## GEO09626p1 (ND-MLRQ), Drosophila melanogaster

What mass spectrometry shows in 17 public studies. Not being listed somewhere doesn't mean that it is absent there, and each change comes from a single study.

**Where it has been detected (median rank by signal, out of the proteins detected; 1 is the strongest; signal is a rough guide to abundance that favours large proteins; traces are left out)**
- flight muscle | no. 110 of 2200 (1 study)
- whole body | no. 170 of 4300 (2 studies, 92 to 260)
- larva | no. 200 of 5100 (2 studies, 200 to 210)
- female reproductive tract | no. 130 of 1700 (1 study)
- head | no. 240 of 5300 (3 studies, 140 to 440)
- prepupa | no. 300 of 6900 (1 study)
- male accessory gland | no. 200 of 1500 (1 study)
- testis | no. 500 of 5700 (1 study)
- embryo | no. 790 of 1600 (1 study)

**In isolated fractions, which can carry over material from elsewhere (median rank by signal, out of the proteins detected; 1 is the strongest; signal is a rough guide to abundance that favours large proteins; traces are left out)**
- brain, mitochondria | no. 64 of 2000 (1 study)
- embryo, nucleus | no. 220 of 3600 (1 study)
- L2-4 cells, final pellet | no. 480 of 3300 (1 study)
- Kc167 cells, nucleus | no. 550 of 3600 (1 study)

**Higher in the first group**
- Drosophila S2R+ cells | Fl(2)d knockdown vs lacZ control knockdown | 2.1x (n=4)

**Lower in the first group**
- fat body of third instar Drosophila melanogaster larvae | POLγ exonuclease-deficient mtDNA mutator vs tamas wild-type control | 1.7x (n=4)
- dissected guts of adult male Drosophila melanogaster | P. entomophila infection (6 h) vs uninfected | 1.5x (n=5)
- dissected guts of adult male Drosophila melanogaster | P. entomophila infection (16 h) vs uninfected | 1.6x (n=5)
- dissected guts of adult female Drosophila melanogaster | P. entomophila infection (16 h) vs uninfected | 1.7x (n=5)
- indirect flight muscles of adult Drosophila melanogaster | salm knockdown vs wild type | 2.7x (n=2)
- whole third instar Drosophila melanogaster larvae | POLγ exonuclease-deficient mtDNA mutator vs tamas wild-type control | 1.9x (n=4)

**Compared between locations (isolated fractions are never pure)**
- Drosophila melanogaster | jump muscle vs flight muscle | 8.7x lower (n=2)